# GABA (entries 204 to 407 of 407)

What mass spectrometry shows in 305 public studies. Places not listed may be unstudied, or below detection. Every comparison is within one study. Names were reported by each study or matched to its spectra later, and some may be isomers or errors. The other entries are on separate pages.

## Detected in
  nucleus accumbens (Mus musculus) — 1 study
  cecal contents (Mus musculus with Clostridioides difficile) — 1 study
  tumor interstitial fluid (Mus musculus) — 1 study
  C2C12 myoblasts (Mus musculus) — 1 study
  kidney cortex (Mus musculus) — 1 study
  anterior cortex (Mus musculus) — 1 study
  urine (Mus musculus) — 1 study
  hematopoietic stem and progenitor cells (Mus musculus) — 1 study
  cecum (Mus musculus with microbial community) — 1 study
  intestinal epithelial cells (Mus musculus) — 1 study
  Fh1fl/fl cells (Mus musculus) — 1 study
  Fh1-/- cells (Mus musculus) — 1 study
  heart ventricle (Mus musculus) — 1 study
  skeletal muscle (Mus musculus) — 1 study
  subcutaneous adipose tissue (Mus musculus) — 1 study
  macrophages (Mus musculus) — 1 study
  tumor-associated myeloid cells (Mus musculus) — 1 study
  cecal contents (Mus musculus with Eggerthella lenta) — 1 study
  large intestine contents (Mus musculus) — 1 study
  large intestine contents (Mus musculus with Eggerthella lenta) — 1 study
  small intestine contents (Mus musculus with Eggerthella lenta) — 1 study
  dorsal vagal complex (Mus musculus) — 1 study
  choroid plexus (Mus musculus) — 1 study
  dorsal root ganglion (Mus musculus) — 1 study
  bone marrow-derived macrophages (Mus musculus) — 1 study
  MEL cells (Mus musculus) — 1 study
  brainstem (Mus musculus) — 1 study
  small intestine (Mus musculus) — 1 study
  colon mucosa (Mus musculus) — 1 study
  extraocular muscle (Mus musculus) — 1 study
  feces (Mus musculus with Limosilactobacillus reuteri) — 1 study
  extensor digitorum longus muscle (Mus musculus) — 1 study
  lung tumor-derived cell lines (Mus musculus) — 1 study
  3T3-L1 cells (Mus musculus) — 1 study
  HY15549 cells (Mus musculus) — 1 study
  CD4+ T cells (Mus musculus) — 1 study
  portal vein plasma (Mus musculus) — 1 study
  small cell lung cancer cells (Mus musculus) — 1 study
  cultured cells (Mycobacterium tuberculosis) — 1 study
  leaf (Nicotiana tabacum) — 1 study
  leaf (Nicotiana tabacum with Cucumber mosaic virus) — 1 study
  skeletal muscle (Oryctolagus cuniculus) — 1 study
  whole plant (Oryza sativa) — 1 study
  fruit (Phoenix dactylifera) — 1 study
  leaf (Piper methysticum) — 1 study
  stem (Piper methysticum) — 1 study
  red blood cells (Plasmodium falciparum with Homo sapiens) — 1 study
  infected red blood cells (Plasmodium falciparum) — 1 study
  acorn (Quercus ilex) — 1 study
  root (Quercus ilex) — 1 study
  esophageal epithelium (Rattus norvegicus) — 1 study
  cortex (Rattus norvegicus) — 1 study
  hypothalamus (Rattus norvegicus) — 1 study
  gastrocnemius muscle (Rattus norvegicus) — 1 study
  skeletal muscle (vastus lateralis) (Rattus norvegicus) — 1 study
  heart (Rattus norvegicus) — 1 study
  kidney (Rattus norvegicus) — 1 study
  adrenal gland (Rattus norvegicus) — 1 study
  colon (Rattus norvegicus) — 1 study
  spleen (Rattus norvegicus) — 1 study
  ovary (Rattus norvegicus) — 1 study
  lung (Rattus norvegicus) — 1 study
  small intestine (Rattus norvegicus) — 1 study
  brown adipose tissue (Rattus norvegicus) — 1 study
  white adipose tissue (Rattus norvegicus) — 1 study
  vena cava (Rattus norvegicus) — 1 study
  cerebral cortex (Rattus norvegicus) — 1 study
  INS-1 832/13 cells (Rattus norvegicus) — 1 study
  leaf (Sisymbrium officinale) — 1 study
  seed (Solanum lycopersicum with Solanum pimpinellifolium) — 1 study
  cultured cells (Streptococcus gordonii) — 1 study
  cultured cells (Symbiodinium microadriaticum) — 1 study
  cultured cells (Synechococcus elongatus) — 1 study
  cultured cells (Toxoplasma gondii) — 1 study
  tachyzoites (Toxoplasma gondii) — 1 study
  flag leaf (Triticum aestivum) — 1 study
  seed (Vigna unguiculata) — 1 study
  wine (Vitis vinifera) — 1 study
  endosperm (Zea mays) — 1 study
  shoot (Zea mays) — 1 study
  leaf (Zea mays) — 1 study
  gut (microbial community with Mus musculus) — 1 study
  small intestine contents (microbial community with Mus musculus) — 1 study
  cecal contents (microbial community with Mus musculus) — 1 study
  stromatolite mat (microbial community) — 1 study
  feces (microbial community with Mus musculus) — 1 study
  cultured cells (microbial community) — 1 study

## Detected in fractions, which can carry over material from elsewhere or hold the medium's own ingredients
  culture medium (Mus musculus) — 2 studies
  cultured cells, ethyl acetate extract of culture broth (Escherichia coli) — 1 study
  cultured cells, culture medium (Escherichia coli) — 1 study
  breast milk, fat fraction (Homo sapiens) — 1 study
  breast milk, skim fraction (Homo sapiens) — 1 study
  BT-474 cells, culture medium (Homo sapiens) — 1 study
  CAR-T cells, culture medium (Homo sapiens) — 1 study
  skeletal muscle, mitochondrial matrix (Mus musculus) — 1 study
  skeletal muscle, extramitochondrial buffer (Mus musculus) — 1 study
  skeletal muscle, mitochondria (Mus musculus) — 1 study
  HL-1 cells, culture medium (Mus musculus) — 1 study
  HEC-1-A cells, culture medium (Streptococcus pyogenes with Homo sapiens) — 1 study
  cultured cells, culture medium (Veillonella parvula) — 1 study
  reactor water, culture medium (microbial community) — 1 study

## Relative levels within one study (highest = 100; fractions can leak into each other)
  Quercus ilex: acorn 100, root 11, leaf 2
  Mus musculus: olfactory bulb 100, hypothalamus 48, midbrain 46, thalamus 40, down to pons 24

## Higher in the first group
  human BIN-67 ovarian cancer cells; glucose deprivation (24 h) vs untreated: 2.2-fold (n=4)
  serum of adult dogs; diabetic vs healthy, both fasted: 2.5-fold (n=15)
  serum of adult dogs; diabetic vs healthy, both fed: 1.5-fold (n=12)
  bone marrow-derived macrophages from C57BL/6J mice; IL-4 (20 ng/ml, 16 h) vs untreated, in wild-type: 2.5-fold (n=4)
  brains of honeybee workers; workers aged 3 days vs newly emerged workers: 1.6-fold (n=15)
  brains of honeybee workers; new foragers vs newly emerged workers: 1.5-fold (n=11)
  human BT-474 breast cancer cells (intracellular metabolites); 1 uM Fasnall vs untreated: 2.1-fold (n=3)
  in vitro differentiated CD4+ T cells from wild-type C57BL/6 mice; Th17 conditions vs no added cytokines, wild type: 3.2-fold (n=3)
  CD8+ T cells purified from mouse spleen and stimulated with anti-CD3 for 72 h; Sirt2 knockout vs wild type: 3.3-fold (n=4)
  cecal contents of adult C57BL/6 mice; streptomycin treatment vs untreated: 5.2-fold (n=4)
  cecal contents of 129S1/SvImJ mice; metronidazole vs placebo, both on high-fat diet: 6.3-fold (n=4)
  cecal contents of C57BL/6 mice; DSS colitis (1.5% DSS for 5 days) vs control: 1.5-fold (n=5)
  cecal contents of mice; 36 °C vs 22 °C ambient temperature for 7 days: 1.5-fold (n=10)
  cecal contents of germ-free BALB/c mice; fiber-rich vs fiber-free diet, both germ-free: 3.4-fold (n=4)
  cecal contents of BALB/c mice colonized with a 14-member synthetic human gut microbiota vs cecal contents of germ-free BALB/c mice; 14SM colonization vs germ-free, both on fiber-rich diet: 1.5-fold (n=4)
  cerebrospinal fluid of young adult volunteers; 60 min after 90-min endurance run vs before run: 1.6-fold (n=19)
  cells of Staphylococcus aureus hVISA strain MM66; VISA mutant 3 vs parent strain MM66: quantified only in VISA3 (n=3)
  trophozoite-stage Plasmodium falciparum 3D7 parasites in cultured human red blood cells; atovaquone vs DMSO: 3.2-fold (n=4)
  met6 knockout Saccharomyces cerevisiae CEN.PK cells; 4 h methionine removal vs 0 h (methionine-supplemented): 3.5-fold (n=3)
  met6 knockout Saccharomyces cerevisiae CEN.PK cells; 15 h methionine removal vs 0 h (methionine-supplemented): 6-fold (n=3)
  SAM1 SAM2 double-knockout Saccharomyces cerevisiae cells (CEN.PK); 15 h after SAM withdrawal vs 0 h: 2.7-fold (n=3)
  Bacillus subtilis CU1065 cells grown in LB; 0.15 mM MnCl2 for 60 min vs untreated, yqgC sodA deletion: 2.9-fold (n=3)
  cell-free conditioned ZMB1 medium from Escherichia coli Nissle cultures vs cell-free ZMB1 chemically defined bacterial culture medium; Escherichia coli Nissle conditioned medium vs uninoculated medium: quantified only in E. coli Nissle (n=3)
  cell-free conditioned ZMB1 medium from Blautia producta cultures vs cell-free ZMB1 chemically defined bacterial culture medium; Blautia producta conditioned medium vs uninoculated medium: quantified only in B. producta (n=3)
  feces of germ-free C57BL/6 mice; Clostridia consortium colonization vs germ-free: 3.6-fold (n=4)
  feces of infants and young children; age 6 months vs birth: 3.1-fold (n=40)
  feces of adult male C57BL/6 mice; Altered Schaedler flora colonization vs germ-free: 2.1-fold (n=6)
  feces of adult male C57BL/6 mice; specific pathogen free microbiota vs germ-free: 2.4-fold (n=6)
  gastrocnemius muscle of 11-week-old male C57BL/6J mice; FoxO1 transgenic vs wild type: 1.6-fold (n=4)
  gut samples of gnotobiotic C57BL/6 mice; SM14 (with Akkermansia muciniphila) vs SM13 (without), both without EAE: 2.1-fold (n=4)
  guts (crop removed) of Apis mellifera worker honeybees; day 3 workers vs newly emerged workers (day 0): 2.5-fold (n=15)
  guts (crop removed) of Apis mellifera worker honeybees; day 5 workers vs newly emerged workers (day 0): 3.4-fold (n=15)
  guts (crop removed) of Apis mellifera worker honeybees; nurse workers (days 7-10) vs newly emerged workers (day 0): 4.1-fold (n=15)
  heart of symptomatic mice; CHCHD10 S59L/+ knock-in vs wild type: 1.9-fold (n=12)
  human HEK293 cells; TRAP1 knockout vs wild type, both DMSO-treated: 1.6-fold (n=3)
  human HEK293T cells; UQCRC1 knockout vs wild type: 2.7-fold (n=6)
  intestinal epithelial cells from the proximal small intestine of adult Dars2 fl/fl mice; Dars2 knockout vs control, both Dars2 fl/fl mice given tamoxifen: 2.1-fold (n=8)
  intestine of adult zebrafish; antimicrobials vs untreated control: 1.7-fold (n=8)
  human K562 cells; SHIN1 (1.25 uM, 48 h) vs vehicle, both in 2000 nM folic acid: 3.8-fold (n=3)
  kidney cortex of male Sprague Dawley rats; severe hyperglycemia (streptozotocin diabetes, standard insulin) vs non-diabetic control: 2-fold (n=12)
  liver of mice; chronic 1% CCl4 vs olive oil control: 1.8-fold (n=6)
  liver of mice; chronic 5% CCl4 vs olive oil control: 3.8-fold (n=6)
  liver of mice; chronic 10% CCl4 vs olive oil control: 7.8-fold (n=6)
  liver of mice; acute 1% CCl4 vs olive oil control: 2.1-fold (n=6)
  liver of mice; acute 5% CCl4 vs olive oil control: 3.1-fold (n=6)
  liver of adult zebrafish; antimicrobials vs untreated control: 2.9-fold (n=8)
  lungs of 10-week-old female db/db mice vs lungs of 10-week-old female WT C57BL/6J mice; db/db vs WT, both exposed to room air: 1.5-fold (n=8)
  mouse erythroleukemia (MEL) cells; SHIN1 (1.25 uM) vs vehicle, both in 2000 nM folic acid: 1.5-fold (n=3)
  mouse erythroleukemia (MEL) cells; GF109203X vs vehicle, both at 100 nM folic acid: 1.8-fold (n=4)
  neutrophils isolated from human blood; severe vs mild COVID-19: 1.5-fold (n=26)
  whole pupae of the alfalfa leafcutting bee Megachile rotundata; melanized pupae vs red-eye pupae: 3.4-fold (n=20)
  roots of six-month-old potted Haloxylon salicornicum seedlings; 15 days of water withholding vs well-watered control: 20-fold (n=4)
  seeds of cowpea (Vigna unguiculata); soaked 5 h vs control (unsoaked) seeds: 190-fold (n=3)
  seeds of cowpea (Vigna unguiculata); 35 °C vs 25 °C germination, both 12 h light and 140% water: 3.3-fold (n=3)
  seeds of Lens culinaris cv. Anicia; late (24 h) vs early (12 h) imbibition at 25°C: 5.1-fold (n=3)
  seeds of Lens culinaris cv. Anicia; late (24 h) vs early (8 h) imbibition at 30°C: 3.2-fold (n=3)
  12-day-old Arabidopsis thaliana Col-0 seedlings; acc1-5 mutant vs wild type: 4-fold (n=7)
  shoots of six-month-old potted Haloxylon salicornicum seedlings; rewatering for 15 days after drought vs well-watered control: 23-fold (n=4)
  Gr1-positive tumor-associated myeloid cells isolated by magnetic beads from brain tumors of glioma-bearing mice; radiation plus nanoparticle therapy vs radiation alone: 2.6-fold (n=3)

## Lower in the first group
  mouse 3T3-L1 cells; MDI differentiation day 8 vs undifferentiated: 2.9-fold (n=3)
  mouse 3T3-L1 cells; day 7 of differentiation vs day 0, control siRNA: 2.3-fold (n=3)
  biofilms of Escherichia coli grown for 72 h in CFA medium; 0.40% MgSO4 vs 0.01% MgSO4: 5.5-fold (n=5)
  biofilms of Escherichia coli grown for 72 h in CFA medium; 0.50% MgSO4 vs 0.01% MgSO4: 6.8-fold (n=5)
  blood plasma of healthy adult volunteers; vegan diet vs omnivore diet, day 5: 1.7-fold (n=9)
  blood plasma of lactating Holstein cows given a triglyceride infusion and fasted for 16 h; LPS vs saline, 8 h after administration: 2.9-fold (n=5)
  human BT-474 breast cancer cells (intracellular metabolites); 40 uM Fasnall vs untreated: 1.7-fold (n=3)
  cecal contents of 129S1/SvImJ mice; vancomycin vs placebo, both on high-fat diet: 21-fold (n=4)
  cecal contents of C57BL/6J mice; vancomycin vs placebo, both on high-fat diet: 15-fold (n=4)
  colon tissue of adult wild-type C57BL/6 mice; DSS colitis vs untreated, in wild-type mice: 2.1-fold (n=5)
  colon tissue of adult Acod1-/- C57BL/6 mice; Citrobacter rodentium infection vs untreated, in Acod1-/- mice: 1.8-fold (n=5)
  colon tissue of adult Acod1-/- C57BL/6 mice vs colon tissue of adult wild-type C57BL/6 mice; Acod1 knockout vs wild type, both infected with Citrobacter rodentium: 2-fold (n=5)
  feces of germ-free C57BL/6 mice; Bacteroides acidifaciens colonization vs germ-free: 2.2-fold (n=4)
  flag leaves of bread wheat cultivar Sonalika; high temperature vs control temperature, 7 days: 1.6-fold (n=6)
  flag leaves of stay-green bread wheat genotype; high temperature vs control temperature, 10 days: 2.5-fold (n=6)
  guts (crop removed) of Apis mellifera worker honeybees; experienced foragers vs new foragers: 3.9-fold (n=11)
  heart of adult female NSG mice; Fasnall (6 h) vs control: 1.8-fold (n=3)
  human HEK293 cells grown in DMEM with 10% dialyzed FBS; 10 mM N-methyl-arginine vs PBS vehicle, in sgTomato control cells: 2-fold (n=3)
  human HEK293 cells grown in DMEM with 10% dialyzed FBS; 20 mM N-methyl-arginine vs PBS vehicle, in sgTomato control cells: 2.1-fold (n=3)
  human HEK293 cells grown in DMEM with 10% dialyzed FBS; 10 mM N-methyl-arginine vs PBS vehicle, in ALDH7A1 knockout cells: 2-fold (n=3)
  human HEK293 cells grown in DMEM with 10% dialyzed FBS; 20 mM N-methyl-arginine vs PBS vehicle, in ALDH7A1 knockout cells: 2-fold (n=3)
  human HEK293T cells; Flag-hSPAR overexpression vs empty vector: 1.7-fold (n=3)
  human IMR90 fibroblasts treated with mouse embryonic fibroblast exosomes; exosomes containing CtBP2 vs exosomes lacking CtBP2: 1.6-fold (n=3)
  human K562 cells; GF109203X (5 µM, 6 days) vs vehicle, both in 2000 nM folic acid: 2.5-fold (n=4)
  human K562 cells; GF109203X (5 µM, 6 days) vs vehicle, both in 100 nM folic acid: 6.9-fold (n=4)
  kidney cortex of male Sprague Dawley rats; moderate hyperglycemia (intensive insulin) vs severe hyperglycemia (standard insulin) in streptozotocin diabetes: 2.5-fold (n=12)
  whole third instar Duponchelia fovealis caterpillars; surviving consortium-inoculated vs control caterpillars: quantified only in control (n=3)
  whole wandering third-instar larvae of Drosophila melanogaster carrying daGAL4 driver only; low-nutrient diet vs standard diet, in control larvae: 22-fold (n=5)
  human MCF7 breast cancer cells with PIK3CA; PIK3CA E545K mutant vs wild type: 1.7-fold (n=5)
  human MDA-MB-231 breast cancer cells; fluid shear stress (10 pulses) vs unsheared suspension control: 1.7-fold (n=4)
  human MDA-MB-468 breast cancer cells; homocysteine medium (8 h) vs methionine medium: 2-fold (n=4)
  human MDA-MB-468 breast cancer cells; homocysteine medium (12 h) vs methionine medium: 1.7-fold (n=4)
  seeds of cowpea (Vigna unguiculata); germinated 24 h (30 °C, 6 h light, 110% water) vs soaked 5 h: 13-fold (n=3)
  urine of fasted male mice; Ndufs4 knockout vs wild type: 2.5-fold (n=25)

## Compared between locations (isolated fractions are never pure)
  Mus musculus tissue homogenate supernatant; galea vs brain, day 3 post-infection: 5.7-fold lower (n=5)
  Quercus ilex; leaf vs acorn: 32-fold lower (n=3)
  Mus musculus; liver vs kidney: 1.8-fold lower (n=3)
  Homo sapiens; liver vs pancreas cancer cell lines: 2.2-fold lower (n=25)
  brain regions of 92-week-old wild-type C57BL/6N mice; olfactory bulb vs cerebral cortex: 3.1-fold higher (n=15)
  Quercus ilex; root vs leaf: 4.3-fold higher (n=3)
  roots of Arabidopsis thaliana sweet4 mutant grown on ArtSoil for 3 weeks; 6 cm vs 2 cm root segment in sweet4 mutant: 2.1-fold higher (n=4)
  Mus musculus; tumor interstitial fluid vs plasma: 2.5-fold higher (n=14)